## lcfA – Long-chain-fatty-acid--CoA ligase, Bacillus subtilis

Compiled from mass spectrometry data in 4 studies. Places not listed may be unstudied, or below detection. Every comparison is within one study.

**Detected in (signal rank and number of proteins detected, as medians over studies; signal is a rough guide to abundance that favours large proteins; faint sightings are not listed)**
• cultured cells | rank 920 of 1700 (2 studies, 330 to 1500)
• spores | rank 960 of 1800 (1 study)

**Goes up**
• pellicle biofilm of Bacillus subtilis NCIB 3610 | 20 h vs 8 h of biofilm growth | 3.6x (n=3)
• pellicle biofilm of Bacillus subtilis NCIB 3610 | 32 h vs 8 h of biofilm growth | 10x (n=3)